**TG 16:0_42:5**

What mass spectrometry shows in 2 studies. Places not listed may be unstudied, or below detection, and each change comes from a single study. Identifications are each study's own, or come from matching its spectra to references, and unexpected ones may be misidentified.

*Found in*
liver (Mus musculus)	1 study
liver tumor (Mus musculus)	1 study

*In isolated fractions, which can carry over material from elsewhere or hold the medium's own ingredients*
SH-SY5Y cells, endolysosomes (Homo sapiens)	1 study

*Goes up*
high fat diet vs control diet, both PBS injected [liver of adult male C57BL/6N mice]: 9.2× (n=4)
tumor vs adjacent liver, high fat diet with diethylnitrosamine [hepatocellular carcinoma tumor tissue of adult male C57BL/6N mice vs liver of adult male C57BL/6N mice]: 3.3× (n=4)